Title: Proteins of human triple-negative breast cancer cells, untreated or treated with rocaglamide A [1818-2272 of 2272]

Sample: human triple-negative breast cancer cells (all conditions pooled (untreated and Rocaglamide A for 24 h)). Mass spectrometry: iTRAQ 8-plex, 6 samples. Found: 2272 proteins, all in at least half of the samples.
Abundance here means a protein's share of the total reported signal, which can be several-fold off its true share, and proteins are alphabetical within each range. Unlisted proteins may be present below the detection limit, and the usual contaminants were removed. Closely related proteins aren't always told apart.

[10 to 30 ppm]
* AARSD1
* AATF
* ABHD12
* ACAD9
* ACBD3
* ACOT2/ACOT1/ACOT4
* ADAM10
* ADAM9
* AFF4
* AFG2A
* AHCYL1
* AKR1C3/AKR1C1/AKR1C2
* ALG1
* ANAPC7
* ARAP1
* ARFGAP1
* ARFIP1
* ARHGAP17
* ARID1A
* ARMT1
* ASMTL
* ATL2
* ATP5MK
* ATP6V1G1
* ATXN2L
* AXL
* BAIAP2
* BCAR1
* BCAS2
* BPNT1
* BTAF1
* BTF3L4
* CASP3
* CDC23
* CDC5L
* CDKAL1
* CEBPZ
* CENPV
* CHERP
* CHMP7
* CKAP2
* CLASP2
* CNOT1
* COMMD7
* CSTF2T
* CWC27
* DCAF1
* DCTN4
* DCTPP1
* DDX19B/DDX19A
* DDX24
* DHRS7
* DHX36
* DHX8
* DIDO1
* DIS3
* DLG1
* DNAJC13
* DNAJC7
* DNAJC8
* DOCK1
* DUS3L
* ECE1
* EEF1A2
* EIF2AK2
* ELMO2
* EMC2
* ENDOD1
* EPN1
* ERF
* ETHE1
* EXOC4
* EXOC5
* EXOC8
* EXOSC7
* EXOSC8
* FAHD2A
* FARSA
* FBXL18
* FHL2
* FLAD1
* FMNL3/FMNL2
* FMR1/FXR2
* FNTB
* FOXK1
* FRYL
* GBF1
* GIPC1
* GNA13
* GNPAT
* GPS1
* GYS1
* HCFC1
* HMGB3
* HYPK
* IFIT1
* IFIT5
* KDELR1
* KDM2A
* KIAA2013
* KIF13B/KIF13A
* KMT2D
* LARP4
* LNPK
* LPCAT1
* LRRFIP1
* LSM6
* MARCHF5
* MEA1
* MED14
* METTL13
* MGLL
* MOCS2
* MPHOSPH10
* MRPL23
* MRPL43
* MRPL46
* MRPL47
* MRPS2
* MRPS23
* MTPN
* MVB12A
* NCLN
* NDRG3
* NDUFA10
* NDUFB11
* NECAP2
* NHP2
* NIP7
* NPC1
* NPM3
* NRAS/HRAS/KRAS
* NSDHL
* NT5DC1
* NTMT1
* NUDT1
* NUP43
* OCIAD1
* ORC4
* OTUD6B
* PARP4
* PATL1
* PAWR
* PBDC1
* PCYT1A
* PCYT2
* PIR
* PITHD1
* PLCG1
* PLEKHA2
* PNKP
* POLDIP2
* POLR1A
* POLR1B
* POM121C/POM121B/POM121
* PPP3CB/PPP3CA
* PRIM2
* PRKCI
* PRMT3
* PRMT5
* PRPF6
* PRRC2A
* PTPN12
* PTRHD1
* PURA
* PWP1
* PYCR3
* RAB11FIP1
* RAB11FIP5
* RAB3GAP1
* RAD50
* RASA3
* RBM10
* RBM22
* REPS1
* RIN1
* RNASEH2C
* RO60
* RPA2
* RSF1
* SAAL1
* SCAF8
* SDAD1
* SDSL
* SEC16A
* SEC23IP
* SFXN3
* SHCBP1
* SLC25A12
* SMARCA4/SMARCA2
* SMARCE1
* SNRPF
* SNX5
* SRBD1
* SRP54
* SRXN1
* STEAP3
* STK10
* STK4
* STRIP1/STRIP2
* SUPV3L1
* SYAP1
* TBL2
* TDP1
* TEX10
* THADA
* THOC2
* TJP1
* TMEM126A
* TPP1
* TRIM26
* TRIM47
* TRIP12
* TRPC4AP
* TSNAX
* TTC38
* TUBGCP2
* TUBGCP3
* TXNDC15
* UBE2D2/UBE2D3
* UBLCP1
* UBR2
* UBXN7
* UNG
* UPF2
* USP19
* USP7
* UTP15
* UTRN
* WASHC4
* WDR3
* WDR62
* YRDC
* ZC3HAV1
* ZC3HAV1L
* ZFP36L1/ZFP36L2
* ZFPL1

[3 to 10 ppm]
* AAK1
* ABI1
* ACSL1
* ACSL5
* ACTL6A
* ADPGK
* AFAP1L2
* AGFG1
* AGO2
* AGPAT5
* AIFM1
* ANKFY1
* AP1B1
* ARAP3
* ARL2
* ATP6V1C1
* B4GALT1
* BAG5
* BRAT1
* BUB1
* CALCOCO2
* CAP2
* CATSPERD
* CBL
* CCDC124
* CCNB2
* CENPX
* CERT1
* CHEK1
* CHLSN
* CLGN
* COG3
* COPS7A
* CPSF1
* CTNNB1
* DAGLB
* DDX54
* DENND4C
* DHFR
* DNAJC11
* DTD1
* DYSF
* ECH1
* EDC3
* EIF2D
* ENOPH1
* EPG5
* EPS15L1
* ERBIN
* EXOC2
* EXOSC3
* FAM114A1
* FAM98B
* FASTKD2
* FBLIM1
* FBXL12
* FBXO22
* FERMT2
* FHOD1
* GBA1
* GFM1
* GNA11/GNA14/GNAQ
* GNE
* GNL2
* GTPBP1
* GYG1
* HAUS5
* HDHD5
* HECTD1
* HIGD2A
* HLA-C
* HPS6
* IBA57
* IFI16
* IKBKB
* IMPDH1
* INTS5
* IPO8
* JPT2
* KCMF1
* KDM3B
* KEAP1
* LIMCH1
* LMF2
* MAD2L1
* ME2
* MED1
* MINK1
* MOB4
* MOCOS
* MRPL17
* MTMR12
* MTX1
* MYO15A
* NCDN
* NDC1
* NDUFS8
* NFKB2
* NISCH
* NOL7
* NOM1
* NSUN5/NSUN5P1/NSUN5P2
* NUBP2
* NUDCD3
* NUP42
* OSBPL2
* PAPOLA/PAPOLB
* PARG
* PDF
* PDS5A
* PDXDC1
* PES1
* PGM2L1
* PHIP
* PLAU
* PLS1
* POLDIP3
* POLE
* POLR2I
* POP1
* PPOX
* PPP2R1B
* PQBP1
* PRIM1
* PSMF1
* PTBP2
* PTDSS1
* PTK2
* PTP4A2/PTP4A1
* PUM1
* QTRT1
* RAD9A
* RASA1
* RCN2
* RETSAT
* RFC2
* RHOT2
* RPAP1
* RPP25L
* SCAMP1
* SCYL1
* SEC24A
* SGSH
* SIK3
* SKIC8
* SLC25A22
* SMAP
* SMARCB1
* SMC3
* SNX12
* SPAG7
* STK24
* STX7
* SYNJ2
* TAP1
* TARS2
* TASOR
* TBC1D15
* TBC1D4
* TBL1XR1
* TBP/TBPL2
* TELO2
* TMEM14C
* TMF1
* TMTC3
* TNFRSF10A
* TOMM6
* TPRKB
* TSFM
* UAP1L1
* UBQLN2
* UBR5
* URB1
* URGCP
* USP16
* VPS13C
* VTA1
* WASF2
* XPO6
* YLPM1
* ZCCHC8
* ZFR
* ZNRD2

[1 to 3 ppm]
* AHCTF1
* CDKN2AIPNL
* CHAF1B
* CWC22
* DNAJC3
* DPH2
* EFL1
* KANK2
* LAS1L
* MRPL37
* NCKIPSD
* PRAM1
* PRPF38B
* PUDP
* RAD23A
* RAP2B/RAP2C/RAP2A
* RNF213
* SAC3D1
* TCAF1
* TCF25
* TEX264
* TOR1AIP2
* TYSND1
* UBE2L6
* USP34
* USP48
* UTP25
* VIRMA

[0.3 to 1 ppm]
* FBXL6
* GIGYF2
* INTS2
* PPP1R14B
* PRKAG1
* RNF214
* TRMT61A